## CSN8 – COP9 signalosome complex subunit 8 in Arabidopsis thaliana [P43255]

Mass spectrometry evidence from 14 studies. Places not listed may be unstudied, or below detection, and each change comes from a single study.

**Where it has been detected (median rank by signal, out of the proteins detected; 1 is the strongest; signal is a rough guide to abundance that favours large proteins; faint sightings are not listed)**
seedling | #2000 of 5000 (6 studies, 1700 to 2200)
whole plant | #2800 of 7700 (2 studies, 2500 to 3000)
root | #2600 of 6200 (4 studies, 2200 to 4000)
seed | #3100 of 7800 (1 study)
cell suspension culture | #2700 of 4800 (1 study)

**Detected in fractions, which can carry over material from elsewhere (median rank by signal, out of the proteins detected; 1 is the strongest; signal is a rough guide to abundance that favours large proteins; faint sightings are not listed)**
cell suspension culture, soluble fraction | #1100 of 6000 (1 study)

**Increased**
Arabidopsis thaliana plants; carbon starvation vs control with carbon, in atg5 knockout: 3× (n=4)
Arabidopsis thaliana plants; carbon starvation vs control with carbon, in atg7 knockout: 3.2× (n=4)
Arabidopsis thaliana plants; carbon starvation vs control with carbon, in atg8 nine-gene mutant: 3.2× (n=4)

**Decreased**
whole seedlings of Arabidopsis thaliana Col-0 grown 3 days in the dark; 72 h white light vs 0 h (etiolated): 1.6× (n=3)